**Protein content of fission yeast (Schizosaccharomyces pombe) cells from a tryptic digest (1 to 412 of 2061)**

Proteins extracted from cultured fission yeast, Schizosaccharomyces pombe, were digested with trypsin and the peptides analysed by LC-MS/MS. A decision-tree method fragmented doubly charged peptides by collision-induced dissociation and more highly charged ones by electron-transfer dissociation. This tryptic digest served as the reference in a study of alpha-lytic protease, an alternative enzyme for proteomics that cuts after small aliphatic residues rather than after lysine and arginine.

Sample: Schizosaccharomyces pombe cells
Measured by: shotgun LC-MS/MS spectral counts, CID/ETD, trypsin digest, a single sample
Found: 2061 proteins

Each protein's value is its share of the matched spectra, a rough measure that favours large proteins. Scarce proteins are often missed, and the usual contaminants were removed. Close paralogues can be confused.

rank	gene name	name	share (ppm)
1	ssa2	Probable heat shock protein ssa2	19000
2	pgk1	Phosphoglycerate kinase	18000
3	eno101	Enolase 1-1	16000
4	fba1	Fructose-bisphosphate aldolase	15000
5	gpm1	Phosphoglycerate mutase	12000
6	tdh1	Glyceraldehyde-3-phosphate dehydrogenase 1	8900
7	pho1	Acid phosphatase	8200
8	ssc1	Iron-sulfur cluster biogenesis chaperone, mitochondrial	8100
9	hsp60	Heat shock protein 60, mitochondrial	7500
10	met26	Probable 5-methyltetrahydropteroyltriglutamate--homocysteine methyltransferase	7000
11	sks2	Ribosome-associated molecular chaperone sks2	6700
12	tpi1	Triosephosphate isomerase	6200
13	adh1	Alcohol dehydrogenase	6200
14	urg1	Uracil-regulated protein 1	6100
15	swo1	Heat shock protein 90 homolog	6000
16	tef3	Elongation factor 3	5900
17	mae2	NAD-dependent malic enzyme	5900
18	ppi1	Peptidyl-prolyl cis-trans isomerase	5400
19	rad24	Checkpoint signal transducer rad24	5400
20	pyk1	Pyruvate kinase	5400
21	tef1a	Elongation factor 1-alpha-A	5000
22	pdc101	Probable pyruvate decarboxylase Pdc101	4900
23	atp2	ATP synthase subunit beta, mitochondrial	4900
24	act1	Actin	4900
25	hsp104	Heat shock protein 104	4500
26	eft201	Elongation factor 2	4500
27	vip1	Protein vip1	4500
28	bip1	Endoplasmic reticulum chaperone BiP	4400
29	lsd90	Protein lsd90	4300
30	cal1	Calnexin homolog	4200
31	pfk1	ATP-dependent 6-phosphofructokinase	4100
32	SPBC660.16	6-phosphogluconate dehydrogenase, decarboxylating	4100
33	SPAC1F5.02	Putative protein disulfide-isomerase C1F5.02	3900
34	ppa1	Inorganic pyrophosphatase	3800
35	tef5	Elongation factor 1-beta	3600
36	rds1	Protein rds1	3600
37	sti1	Heat shock protein sti1 homolog	3600
38	SPBC2G5.05	Probable transketolase	3600
39	SPAC26F1.07	Uncharacterized oxidoreductase C26F1.07	3500
40	pss1	Heat shock protein homolog pss1	3500
41	cdc48	Cell division cycle protein 48	3400
42	SPAC24C9.06c	Aconitate hydratase, mitochondrial	3300
43	SPAC24C9.12c	Probable serine hydroxymethyltransferase, cytosolic	3300
44	pgi1	Glucose-6-phosphate isomerase	3300
45	pil1	Probable sphingolipid long chain base-responsive protein pil1	3200
46	tif51a	Eukaryotic translation initiation factor 5A-1	3200
47	egd2	Nascent polypeptide-associated complex subunit alpha	3200
48	snz1	Probable pyridoxal 5'-phosphate synthase subunit PDX1	3200
49	hxk2	Hexokinase-2	3100
50	SPAC25B8.12c	Uncharacterized hydrolase C25B8.12c	3100
51	oga1	Ribosome-associated protein oga1	3100
52	plb1	Lysophospholipase 1	3000
53	fas1	Fatty acid synthase subunit beta	3000
54	pmm1	Phosphomannomutase	3000
55	sam1	S-adenosylmethionine synthase	2900
56	fas2	Fatty acid synthase subunit alpha	2900
57	adk1	Adenylate kinase	2800
58	SPBC24C6.04	Probable delta-1-pyrroline-5-carboxylate dehydrogenase	2800
59	SPAC23H3.15c	Uncharacterized protein C23H3.15c	2800
60	tpx1	Peroxiredoxin tpx1	2800
61	btf3	Nascent polypeptide-associated complex subunit beta	2700
62	tal1	Transaldolase	2700
63	srp2	Pre-mRNA-splicing factor srp2	2700
64	pab1	Polyadenylate-binding protein, cytoplasmic and nuclear	2600
65	cut6	Acetyl-CoA carboxylase	2400
66	cta1	Catalase	2400
67	SPAC458.02c	Uncharacterized protein C458.02c	2300
68	lys9	Saccharopine dehydrogenase [NADP(+), L-glutamate-forming]	2300
69	cyp4	Peptidyl-prolyl cis-trans isomerase B	2300
70	vma4	V-type proton ATPase subunit E	2300
71	p23fy	Translationally-controlled tumor protein homolog	2300
72	ubi3/ubi5	Ubiquitin-ribosomal protein eS31A fusion protein	2300
73	car2	Ornithine aminotransferase car2	2300
74	ilv5	Probable ketol-acid reductoisomerase, mitochondrial	2200
75	ade10	Bifunctional purine biosynthesis protein ade10	2200
76	zuo1	Zuotin	2200
77	krs1	Lysine--tRNA ligase, cytoplasmic	2200
78	gdh1	NADP-specific glutamate dehydrogenase	2100
79	tif471	Eukaryotic translation initiation factor 4 gamma	2100
80	MDH1	Malate dehydrogenase, mitochondrial	2100
81	SPAC19G12.09	NAD/NADP-dependent indole-3-acetaldehyde reductase	2100
82	SPBC21B10.08c	Uncharacterized protein C21B10.08c	2100
83	pyr1	Pyruvate carboxylase	2000
84	rps18a	40S ribosomal protein S18	2000
85	tif1	ATP-dependent RNA helicase eIF4A	2000
86	sua1	Sulfate adenylyltransferase	2000
87	grs1	Putative glycine--tRNA ligase	1900
88	thrc	Threonine synthase	1900
89	rpp203	Large ribosomal subunit protein P2C	1900
90	gpd1	Glycerol-3-phosphate dehydrogenase [NAD(+)] 1	1900
91	rpp0	Large ribosomal subunit protein uL10	1900
92	SPCC364.06	Putative nucleosome assembly protein C364.06	1900
93	sla1	La protein homolog	1900
94	vgl1	Vigilin 1	1900
95	pma1	Plasma membrane ATPase 1	1800
96	SPAC5H10.03	Probable phosphatase SPAC5H10.03	1800
97	SPBC18E5.07	Uncharacterized serine-rich protein C18E5.07	1800
98	pi047	Adenosylhomocysteinase	1800
99	pmp20	Peroxisomal membrane associated protein 20	1800
100	cdc8	Tropomyosin	1800
101	ish1	Stress response protein ish1	1700
102	hxk1	Hexokinase-1	1700
103	sce3	Probable RNA-binding protein sce3	1700
104	SPAC9E9.09c	Putative aldehyde dehydrogenase-like protein C9E9.09c	1700
105	SPCC16C4.10	Probable 6-phosphogluconolactonase	1700
106	fyu1	Probable UTP--glucose-1-phosphate uridylyltransferase	1600
107	scs2	Vesicle-associated membrane protein-associated protein scs2	1600
108	cyt1	Cytochrome c1, heme protein, mitochondrial	1600
109	eca39	Branched-chain-amino-acid aminotransferase, mitochondrial	1600
110	rpl402	Large ribosomal subunit protein uL4A	1600
111	nda3	Tubulin beta chain	1600
112	ade7	Phosphoribosylaminoimidazole-succinocarboxamide synthase	1600
113	erg10	Acetyl-CoA acetyltransferase	1600
114	SPBC1539.06	Putative acyl-CoA-binding protein	1600
115	sgt2	Small glutamine-rich tetratricopeptide repeat-containing protein 2	1600
116	SPCC63.14	Uncharacterized protein C63.14	1600
117	aro4	Phospho-2-dehydro-3-deoxyheptonate aldolase, tyrosine-inhibited	1600
118	hom6	Homoserine dehydrogenase	1600
119	rad25	Checkpoint signal transducer rad25	1500
120	lrs1	Putative leucine--tRNA ligase, cytoplasmic	1500
121	hsp9	Heat shock protein hsp9	1500
122	ssa1	Probable heat shock protein ssa1	1500
123	rpl35	Large ribosomal subunit protein uL29	1500
124	SPBC215.11c	Uncharacterized oxidoreductase C215.11c	1500
125	dak1	Dihydroxyacetone kinase 1	1500
126	fim1	Fimbrin	1500
127	ala1	Alanine--tRNA ligase	1500
128	grx1	Glutaredoxin-1	1500
129	SPAC12G12.07c	Uncharacterized protein C12G12.07c	1500
130	psi1	Protein psi1	1500
131	end4	Endocytosis protein end4	1400
132	ura1	Multifunctional protein ura1	1400
133	aru1	Arginase	1400
134	rps5	Small ribosomal subunit protein uS7A	1400
135	trx1	Thioredoxin-1	1400
136	ptr3	Ubiquitin-activating enzyme E1 1	1400
137	gua1	Inosine-5'-monophosphate dehydrogenase	1400
138	sir1	Sulfite reductase [NADPH] subunit beta	1400
139	gas2	1,3-beta-glucanosyltransferase gas2	1400
140	atp1	ATP synthase subunit alpha, mitochondrial	1400
141	spo15	Sporulation-specific protein 15	1400
142	SPBC28F2.11	HMG box-containing protein C28F2.11	1400
143	tcg1	Single-stranded TG1-3 DNA-binding protein	1300
144	tam13	Uncharacterized protein tam13	1300
145	mlo3	mRNA export protein mlo3	1300
146	rpl701	Large ribosomal subunit protein uL30C	1300
147	SPBC800.10c	Uncharacterized calcium-binding protein C800.10c	1300
148	arg4	Carbamoyl phosphate synthase arginine-specific large chain, mitochondrial	1300
149	def1	RNA polymerase II degradation factor 1	1300
150	idp1	Probable isocitrate dehydrogenase [NADP], mitochondrial	1300
151	prs1	Putative proline--tRNA ligase C19C7.06	1300
152	wis2	40 kDa peptidyl-prolyl cis-trans isomerase	1300
153	sbp1	Ran-specific GTPase-activating protein 1	1300
154	gpx1	Glutathione peroxidase-like peroxiredoxin gpx1	1300
155	hsp78	Heat shock protein 78, mitochondrial	1200
156	cox4	Cytochrome c oxidase subunit 4, mitochondrial	1200
157	arf1	ADP-ribosylation factor 1	1200
158	clc1	Clathrin light chain	1200
159	rpl2802	Large ribosomal subunit protein uL15A	1200
160	leu2	3-isopropylmalate dehydratase	1200
161	chc1	Probable clathrin heavy chain	1200
162	atp16	ATP synthase subunit delta, mitochondrial	1200
163	hob3	Protein hob3	1200
164	pan1	Actin cytoskeleton-regulatory complex protein pan1	1200
165	cpy1	Carboxypeptidase Y	1200
166	aro1	Pentafunctional AROM polypeptide	1200
167	mug64	Meiotically up-regulated gene 64 protein	1200
168	rps1702	Small ribosomal subunit protein eS17B	1200
169	lys1	L-2-aminoadipate reductase	1200
170	hsp16	Heat shock protein 16	1200
171	glo3	ADP-ribosylation factor GTPase-activating protein glo3	1200
172	mpd2	GYF domain-containing protein mpd2	1200
173	plr1	Pyridoxal reductase	1100
174	ptc3	Protein phosphatase 2C homolog 3	1100
175	SPCC364.07	Putative D-3-phosphoglycerate dehydrogenase	1100
176	vas2	Valine--tRNA ligase	1100
177	rps601/rps602	Small ribosomal subunit protein eS6A	1100
178	rps7	Small ribosomal subunit protein eS7	1100
179	tol1	3'(2'),5'-bisphosphate nucleotidase	1100
180	SPAC17H9.14c	Protein disulfide-isomerase C17H9.14c	1100
181	SPAC6G10.09	Probable mannosyl-oligosaccharide glucosidase	1100
182	but2	Uba3-binding protein but2	1100
183	SPAC3A11.10c	Uncharacterized dipeptidase C3A11.10c	1100
184	SPAC27E2.03c	Obg-like ATPase 1	1100
185	fkh1	Peptidyl-prolyl cis-trans isomerase	1100
186	SPAC977.14c	Putative aryl-alcohol dehydrogenase C977.14c	1100
187	lys12	Homoisocitrate dehydrogenase	1100
188	cyc1	Cytochrome c	1100
189	SPAC17G8.06c	Dihydroxy-acid dehydratase, mitochondrial	1100
190	sdh1	Probable succinate dehydrogenase [ubiquinone] flavoprotein subunit, mitochondrial	1100
191	hsp10	10 kDa heat shock protein, mitochondrial	1100
192	sap1	Switch-activating protein 1	1100
193	fum1	Fumarate hydratase, mitochondrial	1100
194	htb1	Histone H2B-alpha	1100
195	SPCC191.02c	Probable acetyl-coenzyme A synthetase	1100
196	SPBC8E4.04	Uncharacterized oxidoreductase C8E4.04	1100
197	sec17	Probable vesicular-fusion protein sec17 homolog	1100
198	rpl8	Large ribosomal subunit protein eL8	1100
199	oca8	Probable cytochrome b5 2	1100
200	rps002	Small ribosomal subunit protein uS2B	1000
201	rpl13	Large ribosomal subunit protein eL13	1000
202	cdc37	Hsp90 co-chaperone Cdc37	1000
203	spp27	Upstream activation factor subunit spp27	1000
204	mgl1	Putative monoglyceride lipase	1000
205	rps21	Small ribosomal subunit protein eS21	1000
206	asn1	Probable asparagine synthetase [glutamine-hydrolyzing]	1000
207	SPAC25G10.08	Eukaryotic translation initiation factor 3 subunit B	1000
208	tys1	Tyrosine--tRNA ligase, cytoplasmic	1000
209	SPBC4.06	Probable acid phosphatase SPBC4.06	1000
210	fes1	Hsp70 nucleotide exchange factor fes1	1000
211	rpl1902	Large ribosomal subunit protein eL19B	1000
212	pdb1	Pyruvate dehydrogenase E1 component subunit beta, mitochondrial	1000
213	SPAC57A7.12	Heat shock protein 70 homolog C57A7.12	1000
214	glt1	Glutamate synthase [NADH]	1000
215	arg12	Argininosuccinate synthase	1000
216	aco2	Aconitase-ribosomal protein bL21m fusion protein	990
217	SPAC8C9.04	Meiotically up-regulated protein C8C9.04	990
218	rpl1201	60S ribosomal protein L12	990
219	SPAC1039.02	Uncharacterized protein C1039.02	990
220	nup60	Nucleoporin nup60	990
221	vtc2	Vacuolar transporter chaperone complex subunit 2	990
222	dfr1	Dihydrofolate reductase	990
223	lys3	Saccharopine dehydrogenase [NAD(+), L-lysine-forming]	970
224	tif32	Eukaryotic translation initiation factor 3 subunit A	970
225	rpl702	Large ribosomal subunit protein uL30B	970
226	ded1	ATP-dependent RNA helicase ded1	960
227	dug1	Cys-Gly metallodipeptidase dug1	960
228	rps13	Small ribosomal subunit protein uS15	960
229	dld1	Dihydrolipoyl dehydrogenase, mitochondrial	950
230	hts1	Histidine--tRNA ligase, mitochondrial	950
231	sec31	Protein transport protein sec31	950
232	mas5	Mitochondrial protein import protein mas5	950
233	rpl302/rpl301	Large ribosomal subunit protein uL3B	950
234	sdh2	Succinate dehydrogenase [ubiquinone] iron-sulfur subunit, mitochondrial	950
235	SPBC839.16	C-1-tetrahydrofolate synthase, cytoplasmic	940
236	vma1	V-type proton ATPase catalytic subunit A	940
237	arg1	Probable acetylornithine aminotransferase, mitochondrial	920
238	ade8	Adenylosuccinate lyase	920
239	mrs1	Probable arginine--tRNA ligase, cytoplasmic	920
240	SPCC23B6.04c	CRAL-TRIO domain-containing protein C23B6.04c	920
241	ekc1	Extragenic suppressor of kinetochore protein 1	920
242	rps101	Small ribosomal subunit protein eS1A	910
243	trr1	Thioredoxin reductase	910
244	SPCC584.01c	Probable sulfite reductase [NADPH] flavoprotein component	910
245	dph1	Deubiquitination-protection protein dph1	910
246	SPBC32F12.10	Phosphoglucomutase	910
247	SPAC23A1.17	SH3 domain-containing protein C23A1.17	910
248	rpt1	26S proteasome regulatory subunit 7 homolog	900
249	yakc	Aldo-keto reductase yakc [NADP(+)]	900
250	pim1	Lon protease homolog, mitochondrial	900
251	rpn1	26S proteasome regulatory subunit rpn1	900
252	cpc2	Small ribosomal subunit protein RACK1	880
253	urg2	Putative uracil phosphoribosyltransferase urg2	880
254	cam1	Calmodulin	870
255	sod2	Superoxide dismutase [Mn], mitochondrial	870
256	zwf1	Glucose-6-phosphate 1-dehydrogenase	870
257	lys4	Homocitrate synthase, mitochondrial	870
258	rpl44	Large ribosomal subunit protein eL28	870
259	cct2	Probable T-complex protein 1 subunit beta	860
260	crn1	Coronin-like protein crn1	860
261	rps22a	40S ribosomal protein S22	860
262	slt1	Protein slt1	860
263	mts2	26S proteasome regulatory subunit 4 homolog	860
264	cdc4	Myosin regulatory light chain cdc4	860
265	SPCC1223.09	Uricase	850
266	qcr2	Cytochrome b-c1 complex subunit 2, mitochondrial	850
267	pmi40	Mannose-6-phosphate isomerase	850
268	vma10	V-type proton ATPase subunit G	850
269	atp7	ATP synthase subunit d, mitochondrial	830
270	moe1	Eukaryotic translation initiation factor 3 subunit D	830
271	qrs1	Probable glutamine--tRNA ligase	830
272	rps1701	Small ribosomal subunit protein eS17A	820
273	qcr6	Cytochrome b-c1 complex subunit 6	820
274	SPAC30C2.08	CUB1 family protein C30C2.08	820
275	nro1	Negative regulator of ofd1	810
276	fkbp39	FK506-binding protein 39 kDa	810
277	suc22	Ribonucleoside-diphosphate reductase small chain	810
278	rps902	Small ribosomal subunit protein uS4B	810
279	SPAC30C2.04	tRNA-aminoacylation cofactor arc1	810
280	rps20	Small ribosomal subunit protein uS10	810
281	nip1	Eukaryotic translation initiation factor 3 subunit C	800
282	rpp201	Large ribosomal subunit protein P2A	800
283	pre3	Probable proteasome subunit beta type-1	800
284	dps1	Aspartate--tRNA ligase, cytoplasmic	800
285	SPAC29A4.15	Serine--tRNA ligase, cytoplasmic	800
286	SPBC21C3.14c	Uncharacterized protein C21C3.14c	780
287	SPAC1093.02	Probable pyridoxamine 5'-phosphate oxidase	780
288	app1	Protein app1	780
289	wbp1	Dolichyl-diphosphooligosaccharide--protein glycosyltransferase subunit wbp1	770
290	SPBC12C2.07c	Spermidine synthase	770
291	acp2	F-actin-capping protein subunit beta	770
292	rhp23	UV excision repair protein rhp23	770
293	trp2	Tryptophan synthase	770
294	lat1	Dihydrolipoyllysine-residue acetyltransferase component of pyruvate dehydrogenase complex, mitochondrial	770
295	cct8	Probable T-complex protein 1 subunit theta	770
296	mmf1	Protein mmf1, mitochondrial	770
297	met16	Probable phosphoadenosine phosphosulfate reductase	760
298	tif212	Probable eukaryotic translation initiation factor 2 subunit beta	760
299	SPBC25H2.16c	Probable ADP-ribosylation factor-binding protein C25H2.16c	760
300	dbp5	ATP-dependent RNA helicase dbp5	740
301	rpn12	26S proteasome regulatory subunit rpn12	740
302	SPAC3A11.07	Probable NADH-ubiquinone oxidoreductase C3A11.07, mitochondrial	740
303	gln1	Glutamine synthetase	740
304	rpn6	Probable 26S proteasome regulatory subunit rpn6	740
305	tum1	Probable 3-mercaptopyruvate sulfurtransferase	740
306	rps402	Small ribosomal subunit protein eS4B	740
307	rps1201	Small ribosomal subunit protein eS12A	740
308	SPBC2D10.11c	Putative nucleosome assembly protein C2D10.11C	740
309	SPCC191.01	Uncharacterized protein C191.01	730
310	ape1	Aminopeptidase 1	730
311	tbp1	26S proteasome regulatory subunit 6A	730
312	hom2	Aspartate-semialdehyde dehydrogenase	730
313	rpl502/rpl501	Large ribosomal subunit protein uL18B	730
314	rpl101	Large ribosomal subunit protein uL1B	730
315	mug35	Meiotically up-regulated gene 35 protein	730
316	hcs1	Hydroxymethylglutaryl-CoA synthase	730
317	fma2	Methionine aminopeptidase 2	730
318	rpl20a	60S ribosomal protein L20	730
319	rps1901	Small ribosomal subunit protein eS19A	720
320	rpt3	26S proteasome regulatory subunit 6B homolog	720
321	SPAC24H6.10c	Putative phospho-2-dehydro-3-deoxyheptonate aldolase	720
322	rpn2	26S proteasome regulatory subunit rpn2	720
323	bqt4	Bouquet formation protein 4	720
324	vma2	V-type proton ATPase subunit B	720
325	cit1	Probable citrate synthase, mitochondrial	720
326	rna1	Ran GTPase-activating protein 1	720
327	act2	Actin-related protein 3	720
328	ypt5	GTP-binding protein ypt5	720
329	SPAC24C9.08	Uncharacterized carboxypeptidase C24C9.08	720
330	SPAC22A12.16	Probable ATP-citrate synthase subunit 2	710
331	SPBC1703.07	Probable ATP-citrate synthase subunit 1	710
332	rpl14	Large ribosomal subunit protein eL14	710
333	sui1	Protein translation factor sui1	710
334	mug147	Meiotically up-regulated gene 147 protein	710
335	SPBC30D10.14	Uncharacterized AIM2 family protein C30D10.14	710
336	rpl2701	Large ribosomal subunit protein eL27A	710
337	SPCC1795.05c	Uridylate kinase	710
338	hta1	Histone H2A-alpha	710
339	obr1	P25 protein	710
340	mic60	MICOS complex subunit mic60	690
341	spt16	FACT complex subunit spt16	690
342	SPBC646.16	Probable proteasome subunit alpha type-1	690
343	SPBC30D10.05c	Uncharacterized oxidoreductase C30D10.05c	690
344	SPBC16E9.02c	CUE domain-containing protein 5	690
345	iws1	Transcription factor iws1	680
346	pcs60	Oxalate--CoA ligase	680
347	cct7	Probable T-complex protein 1 subunit eta	680
348	rps1002	Small ribosomal subunit protein eS10B	680
349	ubx3	UBX domain-containing protein 3	680
350	tim11	ATP synthase subunit e, mitochondrial	670
351	erg1	Squalene epoxidase erg1	670
352	sar1	Small COPII coat GTPase sar1	670
353	SPAC2E11.16c	Putative alpha,alpha-trehalose-phosphate synthase [UDP-forming] 106 kDa subunit	670
354	cdc22	Ribonucleoside-diphosphate reductase large chain	670
355	erg5	C-22 sterol desaturase ERG5	670
356	pho2	4-nitrophenylphosphatase	670
357	SPAC6G10.04c	Probable proteasome subunit alpha type-6	670
358	SPAC2E11.10	Putative 2-hydroxyacid dehydrogenase UNK4.10	650
359	ade2	Adenylosuccinate synthetase	650
360	SPCC794.11c	ENTH domain-containing protein C794.11c	650
361	gus1	Probable glutamate--tRNA ligase, cytoplasmic	650
362	mbf1	Multiprotein-bridging factor 1	650
363	cam2	Myosin 1 light chain cam2	650
364	qcr7	Cytochrome b-c1 complex subunit 7	650
365	rps102	Small ribosomal subunit protein eS1B	650
366	tim13	Mitochondrial import inner membrane translocase subunit tim13	650
367	irs1	Isoleucine--tRNA ligase, cytoplasmic	650
368	mpg1	Mannose-1-phosphate guanyltransferase	640
369	rps3	Small ribosomal subunit protein uS3	640
370	SPAC56F8.03	Eukaryotic translation initiation factor 5B	640
371	eif3h	Eukaryotic translation initiation factor 3 subunit H	640
372	SPAC922.04	Uncharacterized protein C922.04	640
373	gpd3	Glyceraldehyde-3-phosphate dehydrogenase 2	640
374	erg9	Squalene synthase	640
375	rpl3202	Large ribosomal subunit protein eL32A	630
376	SPCC61.03	ATP-dependent (S)-NAD(P)H-hydrate dehydratase	630
377	rps2	Small ribosomal subunit protein uS5	630
378	ath1	Ataxin-2 homolog	630
379	nop58	Nucleolar protein 58	630
380	gua2	GMP synthase [glutamine-hydrolyzing]	630
381	urg3	Protein urg3	620
382	ilv1	Acetolactate synthase, mitochondrial	620
383	nup61	Nucleoporin nup61	620
384	SPCC663.15c	Uncharacterized protein C663.15c	620
385	idi1	Isopentenyl-diphosphate delta-isomerase	620
386	paa1	Protein phosphatase PP2A regulatory subunit A	620
387	rps11a	40S ribosomal protein S11	620
388	gcv2	Putative glycine dehydrogenase (decarboxylating), mitochondrial	620
389	SPAC521.03	NADP-dependent 3-hydroxy acid dehydrogenase	620
390	snd1	Staphylococcal nuclease domain-containing protein 1	620
391	ado1	Adenosine kinase	600
392	pin1	Peptidyl-prolyl cis-trans isomerase pin1	600
393	plb3	Probable lysophospholipase 3	600
394	tps1	Alpha,alpha-trehalose-phosphate synthase [UDP-forming]	600
395	byr3	Cellular nucleic acid-binding protein homolog	600
396	SPAC1F5.06	Heat shock protein 70 homolog lhs1	600
397	SPBC713.09	Uncharacterized protein C713.09	600
398	rvb1	RuvB-like helicase 1	590
399	ubp15	Ubiquitin carboxyl-terminal hydrolase 15	590
400	uap56	ATP-dependent RNA helicase uap56	590
401	SPBC577.10	Probable proteasome subunit beta type-7	590
402	sup35	Eukaryotic peptide chain release factor GTP-binding subunit	580
403	SPCC14G10.04	Uncharacterized protein C14G10.04	580
404	ptf1	Pdp3-interacting factor 1	580
405	ndk1	Nucleoside diphosphate kinase	580
406	SPCPB16A4.05c	Uncharacterized urease accessory protein ureG-like	580
407	anp1	Mannan polymerase II complex anp1 subunit	580
408	idh1	Isocitrate dehydrogenase [NAD] subunit 1, mitochondrial	580
409	ypt1	GTP-binding protein ypt1	580
410	SPAC27D7.06	Probable electron transfer flavoprotein subunit alpha, mitochondrial	580
411	imp2	Septation protein imp2	580
412	fps1	Farnesyl pyrophosphate synthase	560

Fermentative sugar metabolism dominates the top of the list: phosphoglycerate kinase, enolase, aldolase, phosphoglycerate mutase, GAPDH, triosephosphate isomerase and pyruvate kinase, together with pyruvate decarboxylase and alcohol dehydrogenase. Hsp70-family chaperones (ssa2, sks2, the mitochondrial ssc1), Hsp60, Hsp90 (swo1) and Hsp104 are also prominent, as is the 14-3-3 protein rad24. The values are each protein's share of all spectral counts, not absolute amounts. Spectral counts scale with both abundance and protein length, so they give only an approximate ranking.